## CLTC (Clathrin heavy chain 1), Homo sapiens [Q00610] (entries 1 to 255 of 1531)

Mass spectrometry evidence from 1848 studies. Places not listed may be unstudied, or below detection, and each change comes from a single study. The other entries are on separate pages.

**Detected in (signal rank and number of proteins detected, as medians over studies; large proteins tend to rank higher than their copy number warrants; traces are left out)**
• perirhinal cortex | rank 5 of 4900 (1 study)
• urinary bladder | rank 3 of 1600 (1 study)
• CA1 region of hippocampus | rank 6 of 5300 (1 study)
• premotor cortex | rank 5 of 3700 (1 study)
• hippocampal graft (Homo sapiens with Mus musculus) | rank 8 of 7600 (1 study)
• D283 Med cells | rank 12 of 9600 (1 study)
• entorhinal cortex | rank 9 of 4800 (1 study)
• SaOS-2 cells | rank 12 of 7000 (1 study)
• urothelial tumor cells | rank 9 of 3700 (1 study)
• cervical squamous cell carcinoma cells | rank 12 of 6300 (1 study)
• Tig120 fibroblasts | rank 9 of 3500 (1 study)
• HBLAK cells | rank 8 of 2400 (1 study)
• TIG-3 cells | rank 14 of 6700 (1 study)
• iPS cells | rank 10 of 3400 (5 studies, 8 to 160)
• THP-1 macrophages (Homo sapiens with Vaccinia virus) | rank 15 of 7200 (1 study)
• NALM-6 cells | rank 16 of 8100 (1 study)
• urothelial tumoroids | rank 11 of 3800 (1 study)
• ovarian clear cell carcinoma cells | rank 14 of 6100 (1 study)
• VM-Cub-1 cells | rank 9 of 2400 (1 study)
• GP2d cells | rank 15 of 6200 (1 study)
• SW1710 cells | rank 10 of 2500 (1 study)
• organotypic epidermis | rank 17 of 6700 (1 study)
• Ewing sarcoma cells | rank 18 of 7300 (1 study)
• retinal pigment epithelium | rank 18 of 7100 (1 study)
• SUIT-2.028 cells | rank 9 of 1700 (1 study)
• LM2 cells | rank 19 of 7400 (1 study)
• fibroblasts (Homo sapiens with human cytomegalovirus) | rank 18 of 6600 (1 study)
• low-grade serous ovarian cancer cells | rank 13 of 3400 (1 study)
• internal thoracic artery endothelial cells | rank 13 of 3000 (1 study)
• proximal tubular epithelial cells | rank 19 of 6400 (1 study)
• lentoid bodies | rank 23 of 8700 (1 study)
• iPSC-derived neuronal cells | rank 22 of 7600 (1 study)
• TT cells | rank 23 of 8100 (1 study)
• A549-hACE2 cells | rank 21 of 6700 (1 study)
• MEL202 R625G-DEG cells | rank 23 of 7900 (1 study)
• pericytes | rank 21 of 6500 (1 study)
• EGI-1 cells | rank 20 of 5800 (1 study)
• GAMG cells | rank 22 of 7000 (2 studies, 8 to 36)
• A549 cells (Homo sapiens with Human adenovirus C serotype 5) | rank 20 of 5600 (1 study)
• A549-hACE2 cells (Homo sapiens with Severe acute respiratory syndrome coronavirus 2) | rank 22 of 6700 (1 study)
• OCI-Ly1 cells | rank 24 of 7900 (1 study)
• liver sinusoidal endothelial cells | rank 23 of 6800 (1 study)
• MDA-MB-231-LM2 cells | rank 21 of 5600 (1 study)
• prostate tumor xenograft | rank 11 of 1500 (1 study)
• U251 cells | rank 21 of 5400 (3 studies, 16 to 140)
• MCF7 and T47D cells | rank 25 of 7400 (1 study)
• kidney tubular epithelial cells | rank 28 of 9200 (1 study)
• prefrontal cortex | rank 12 of 1600 (3 studies, 12 to 34)
• oocytes | rank 13 of 1900 (1 study)
• UPMD2 cells | rank 17 of 3200 (1 study)
• cultured cancer cells | rank 28 of 8300 (1 study)
• stem cell-derived cerebral organoids | rank 23 of 5600 (1 study)
• bladder cancer cell lines | rank 22 of 4900 (1 study)
• HFFF-TERT fibroblasts (Homo sapiens with human cytomegalovirus) | rank 24 of 5800 (1 study)
• lymphoblastoid cells | rank 19 of 3600 (2 studies, 17 to 21)
• LS180 cells | rank 33 of 11000 (1 study)
• WM239A cells | rank 27 of 7200 (1 study)
• KBM-7 cells | rank 28 of 7500 (1 study)
• myospheres | rank 16 of 2500 (1 study)
• GSC456 glioblastoma stem cells | rank 27 of 7000 (1 study)
• LS1034 cells | rank 29 of 7900 (1 study)
• bone marrow stromal stem cells | rank 20 of 3700 (1 study)
• LM3 cells | rank 24 of 5300 (1 study)
• placenta barrier model | rank 28 of 7000 (1 study)
• A673 cells | rank 26 of 5900 (2 studies, 22 to 30)
• iris | rank 18 of 2800 (1 study)
• Panc 10.05 cells | rank 26 of 5500 (1 study)
• iPSC-derived neural cells | rank 32 of 8300 (1 study)
• HCCLM3 cells | rank 27 of 5800 (1 study)
• NCI-H1568 cells | rank 30 of 7200 (1 study)
• C-28/I2 cells | rank 22 of 3800 (1 study)
• Ewing sarcoma xenograft tumors (Homo sapiens with Mus musculus) | rank 27 of 5600 (1 study)
• HFF-1 cells (Homo sapiens with Human betaherpesvirus 5) | rank 26 of 5100 (1 study)
• craniopharyngioma | rank 22 of 3600 (1 study)
• RERF-LC-KJ cells | rank 21 of 3300 (1 study)
• hepatic stellate cells | rank 30 of 6400 (1 study)
• Mono-Mac-6 cells | rank 29 of 6000 (1 study)
• MM6 cells | rank 29 of 5900 (1 study)
• intestinal epithelial cell monolayers | rank 28 of 5500 (1 study)
• HFF cells infected with parasites (Toxoplasma gondii with Homo sapiens) | rank 24 of 4000 (1 study)
• TEX cells | rank 32 of 6800 (1 study)
• COR-L24 cells | rank 36 of 8500 (1 study)
• SU.86.86 cells | rank 35 of 7900 (1 study)
• glioblastoma stem cells | rank 22 of 2900 (2 studies, 13 to 30)
• A549 cells (Homo sapiens with Influenza B virus) | rank 29 of 5300 (1 study)
• THP-1 cells (Homo sapiens with Semliki Forest virus) | rank 28 of 4900 (1 study)
• Patu-T cells | rank 21 of 2800 (1 study)
• OKF6/TERT1 cells | rank 26 of 4100 (1 study)
• osteoblasts | rank 34 of 7100 (1 study)
• KM12L4a cells | rank 31 of 5600 (1 study)
• 1321N1 cells | rank 43 of 11000 (1 study)
• SK-N-BE(2) cells (Homo sapiens with Human alphaherpesvirus 3) | rank 31 of 5600 (1 study)
• giant cell tumor of bone cells | rank 35 of 7000 (1 study)
• BT-474 cells | rank 32 of 5800 (4 studies, 7 to 57)
• fibroblasts (Homo sapiens with Human betaherpesvirus 5) | rank 35 of 6900 (1 study)
• acute myeloid leukemia cells | rank 28 of 4300 (1 study)
• enteroids | rank 34 of 6300 (1 study)
• HCA2 fibroblasts | rank 19 of 2000 (1 study)
• H4 cells | rank 31 of 5100 (1 study)
• decidua | rank 19 of 1900 (1 study)
• renal proximal tubular epithelial cells (Homo sapiens with BK polyomavirus) | rank 38 of 7500 (1 study)
• HFFF-TERT fibroblasts | rank 36 of 6900 (2 studies, 24 to 49)
• SKOV3-IP1 cells | rank 35 of 6300 (1 study)
• differentiated neural progenitor cells | rank 34 of 5900 (1 study)
• HFFF-TERT fibroblasts (Homo sapiens with Vaccinia virus) | rank 37 of 6900 (2 studies, 26 to 48)
• PC-3 cells | rank 31 of 4900 (10 studies, middle half 24 to 61)
• N/TERT keratinocytes | rank 31 of 4700 (1 study)
• hepatocyte-like cells | rank 26 of 3300 (1 study)
• SCC13 cells | rank 30 of 4400 (1 study)
• frontal cortex | rank 27 of 3500 (6 studies, 3 to 75)
• UPMM3 cells | rank 26 of 3200 (1 study)
• kidney tubulointerstitium | rank 38 of 6800 (1 study)
• renal proximal tubular epithelial cells | rank 40 of 7500 (1 study)
• BJ fibroblasts | rank 23 of 2500 (1 study)
• RD cells (Homo sapiens with Enterovirus A71) | rank 24 of 2600 (1 study)
• Huh7 cells (Homo sapiens with SARS coronavirus) | rank 38 of 6500 (1 study)
• HaCaT cells (Homo sapiens with Human alphaherpesvirus 1) | rank 36 of 5800 (1 study)
• UPMM2 cells | rank 26 of 3000 (1 study)
• SW480 and SW620 cells | rank 29 of 3700 (1 study)
• 92-1 cells | rank 26 of 2900 (1 study)
• metastatic tumor | rank 22 of 2100 (1 study)
• kidney tubules | rank 34 of 5000 (1 study)
• mesangial cells | rank 40 of 6800 (1 study)
• NB1 cells | rank 44 of 8300 (2 studies, 14 to 75)
• A-498 cells | rank 36 of 5300 (2 studies, 34 to 38)
• MDA-MB-468 cells | rank 37 of 5600 (5 studies, 25 to 52)
• dental pulp stem cells | rank 33 of 4400 (1 study)
• NCI-H929 cells | rank 47 of 8500 (1 study)
• 2102Ep cells | rank 29 of 3200 (1 study)
• SF188 cells | rank 27 of 2800 (1 study)
• WI-38 cells | rank 26 of 2500 (1 study)
• NT2-D1 cells | rank 36 of 4800 (1 study)
• mesenchymal stem cells | rank 36 of 4800 (4 studies, 35 to 92)
• HFFF-TERT fibroblasts (Homo sapiens with Human betaherpesvirus 5) | rank 44 of 7000 (2 studies, 37 to 50)
• ABC-1 cells | rank 30 of 3300 (1 study)
• UM-UC-3 cells | rank 34 of 4100 (2 studies, 13 to 54)
• 786-O cells | rank 21 of 1600 (3 studies, 3 to 40)
• SNU-C5 cells (Homo sapiens with Escherichia coli) | rank 50 of 9100 (1 study)
• peripheral blood AML blasts | rank 39 of 5500 (1 study)
• Hs 578T cells | rank 40 of 5600 (2 studies, 38 to 41)
• MKL-1 cells (Homo sapiens with Merkel cell polyomavirus) | rank 33 of 3900 (1 study)
• paraganglioma | rank 31 of 3500 (1 study)
• HepAD38 cells | rank 35 of 4400 (1 study)
• iPSC-derived retinal pigment epithelium | rank 46 of 7600 (1 study)
• ACHN cells | rank 31 of 3400 (1 study)
• SK-N-SH cells (Homo sapiens with West Nile virus) | rank 30 of 3200 (1 study)
• OV81.2 cells | rank 45 of 7200 (1 study)
• SK-N-SH cells (Homo sapiens with Japanese encephalitis virus) | rank 30 of 3200 (1 study)
• LNCaP-abl cells | rank 23 of 1900 (1 study)
• hepatic progenitor cells | rank 31 of 3400 (1 study)
• CHLA-266 cells | rank 28 of 2700 (1 study)
• 1BR3-hTERT cells | rank 46 of 7400 (1 study)
• U-87 MG cells | rank 38 of 5200 (4 studies, 36 to 49)
• BJ-5ta cells | rank 43 of 6400 (1 study)
• SK-N-SH cells | rank 31 of 3300 (1 study)
• synovial membrane | rank 45 of 7000 (1 study)
• KG-1 cells | rank 42 of 6000 (1 study)
• podocytes | rank 28 of 2700 (2 studies, 22 to 34)
• hTERT RPE-1 cells | rank 46 of 7100 (3 studies, 30 to 69)
• HUVEC-CS cells | rank 42 of 5900 (1 study)
• testis | rank 34 of 3900 (2 studies, 15 to 53)
• cortical organoids | rank 38 of 4800 (5 studies, 15 to 100)
• NCH82 cells | rank 28 of 2600 (1 study)
• JeKo-1 cells | rank 41 of 5500 (1 study)
• meibomian gland carcinoma cells | rank 34 of 3800 (1 study)
• HFFF2 cells (Homo sapiens with Human betaherpesvirus 5) | rank 46 of 6800 (1 study)
• osteosarcoma cells | rank 47 of 7100 (1 study)
• OCI-AML3 cells | rank 37 of 4300 (3 studies, 33 to 120)
• placental villi (Homo sapiens with Zika virus) | rank 32 of 3200 (1 study)
• Kasumi-1 cells | rank 38 of 4500 (3 studies, 27 to 46)
• peripheral blood leukemia cells | rank 43 of 5600 (3 studies, 34 to 48)
• SNU-423 cells | rank 47 of 6600 (1 study)
• N/TERT-1 keratinocytes | rank 48 of 6900 (1 study)
• SKM-1 cells | rank 45 of 6000 (1 study)
• hippocampus | rank 38 of 4100 (4 studies, 9 to 110)
• SNU-C5 cells | rank 52 of 8000 (1 study)
• HFE cells | rank 24 of 1700 (1 study)
• UT-7 cells | rank 45 of 5900 (1 study)
• KG-1a cells | rank 46 of 6000 (1 study)
• SW1990 cells | rank 50 of 7000 (1 study)
• placental villi | rank 34 of 3200 (1 study)
• bone marrow reticulocytes | rank 25 of 1700 (1 study)
• ML-2 cells | rank 46 of 5800 (1 study)
• PC-3 and PC-3M cells | rank 31 of 2600 (1 study)
• temporal cortex | rank 42 of 4800 (2 studies, 31 to 53)
• fibroblasts | rank 46 of 5700 (6 studies, 27 to 110)
• iPSC-derived myoblasts | rank 46 of 5700 (1 study)
• naive pluripotent stem cells | rank 40 of 4300 (1 study)
• mammary epithelial and breast cancer cell lines | rank 40 of 4300 (1 study)
• tumor pericytes | rank 46 of 5600 (1 study)
• brain microvascular endothelial cells | rank 43 of 4900 (5 studies, 34 to 110)
• HLE-B3 cells | rank 42 of 4600 (1 study)
• epithelium overlying fibroblastic foci | rank 31 of 2500 (1 study)
• dermal microvascular endothelial cells | rank 50 of 6700 (2 studies, 31 to 70)
• WaGa cells (Homo sapiens with Merkel cell polyomavirus) | rank 40 of 4200 (1 study)
• urothelial cells (Homo sapiens with BK polyomavirus) | rank 54 of 7500 (1 study)
• ERα-CALUX cells | rank 43 of 4700 (1 study)
• ACH-3P cells | rank 32 of 2600 (1 study)
• BPH1 cells | rank 25 of 1600 (1 study)
• JJN-3 cells | rank 58 of 8400 (1 study)
• MCF7 cells | rank 40 of 4100 (38 studies, middle half 20 to 100)
• WPMY-1 cells | rank 35 of 3100 (1 study)
• NUGC cells | rank 30 of 2200 (1 study)
• PL-21 cells | rank 48 of 5700 (1 study)
• SIG-M5 cells | rank 49 of 5800 (1 study)
• DKFZ-BT66 cells | rank 49 of 5700 (1 study)
• iPSC-derived astrocytes | rank 54 of 6800 (4 studies, 40 to 130)
• glioblastoma cells | rank 39 of 3600 (7 studies, 12 to 210)
• A1847 cells | rank 43 of 4400 (1 study)
• MOLT-4 cells | rank 48 of 5600 (2 studies, 41 to 56)
• A549 cells (Homo sapiens with Severe acute respiratory syndrome coronavirus 2) | rank 42 of 4100 (4 studies, 35 to 190)
• iPSC-derived astrocytes (Homo sapiens with JC polyomavirus) | rank 57 of 7600 (1 study)
• HMC3 cells | rank 59 of 8100 (2 studies, 47 to 71)
• urothelial cells | rank 57 of 7500 (1 study)
• pancreatic neuroendocrine neoplasm | rank 55 of 7000 (1 study)
• kidney cortex | rank 37 of 3100 (3 studies, 5 to 370)
• RKO cells | rank 48 of 5200 (9 studies, middle half 29 to 73)
• Flp-In 293 cells | rank 58 of 7700 (1 study)
• HSMM-C3 cells | rank 43 of 4100 (1 study)
• U2OS cells | rank 46 of 4800 (20 studies, middle half 16 to 86)
• triple-negative breast cancer cells | rank 32 of 2300 (1 study)
• Huh7 cells (Homo sapiens with MERS coronavirus) | rank 56 of 6900 (1 study)
• ovarian tumor | rank 58 of 7300 (3 studies, 43 to 170)
• Caco-2 cells (Homo sapiens with Severe acute respiratory syndrome coronavirus 2) | rank 48 of 5100 (4 studies, 26 to 70)
• pericytes (Homo sapiens with Human immunodeficiency virus 1 with Severe acute respiratory syndrome coronavirus 2) | rank 55 of 6500 (1 study)
• pleura | rank 51 of 5500 (1 study)
• skin fibroblasts | rank 43 of 3900 (10 studies, middle half 26 to 88)
• nasal epithelium ALI culture | rank 45 of 4300 (1 study)
• iPSC-derived cardiac cells | rank 57 of 6800 (1 study)
• fibroblasts (Homo sapiens with Murine respirovirus) | rank 59 of 7300 (1 study)
• monocytes (Homo sapiens with Zika virus) | rank 37 of 2800 (1 study)
• bone marrow mesenchymal stem cells | rank 44 of 4000 (3 studies, 31 to 590)
• PNT1A cells | rank 51 of 5300 (1 study)
• A549 cells | rank 55 of 6200 (31 studies, middle half 34 to 140)
• small airway | rank 36 of 2600 (1 study)
• SGBS preadipocytes | rank 36 of 2600 (1 study)
• EOL-1 cells | rank 54 of 5900 (1 study)
• THP-1 cells (Homo sapiens with Mycobacterium marinum) | rank 39 of 3100 (1 study)
• bronchial epithelial cells (Homo sapiens with Severe acute respiratory syndrome-related coronavirus) | rank 52 of 5400 (1 study)
• LN-229 cells | rank 32 of 2000 (2 studies, 24 to 39)
• OECM-1 cells | rank 58 of 6700 (1 study)
• NCI-H292 cells | rank 32 of 2000 (1 study)
• A549 cells (Homo sapiens with Influenza A virus) | rank 60 of 7100 (4 studies, 29 to 72)
• Hep3B2.1-7 cells | rank 58 of 6600 (1 study)
• cartilage chondrocytes | rank 40 of 3100 (1 study)
• myoblasts | rank 38 of 2700 (2 studies, 32 to 43)
• glioma stem cells | rank 61 of 7000 (3 studies, 26 to 110)
• HMy2.C1R cells | rank 64 of 7700 (1 study)
• HCT116 cells | rank 53 of 5300 (33 studies, middle half 38 to 110)
• CD34+ hematopoietic stem/progenitor cells | rank 61 of 7000 (1 study)
• pancreatic duct-like organoids | rank 52 of 5200 (2 studies, 40 to 65)
• nasal epithelium ALI culture (Homo sapiens with Severe acute respiratory syndrome coronavirus 2) | rank 48 of 4300 (1 study)
• DKFZ-BT40 cells | rank 55 of 5600 (1 study)
• midbrain organoids | rank 48 of 4400 (2 studies, 25 to 72)
• cerebellum | rank 45 of 3700 (5 studies, 21 to 120)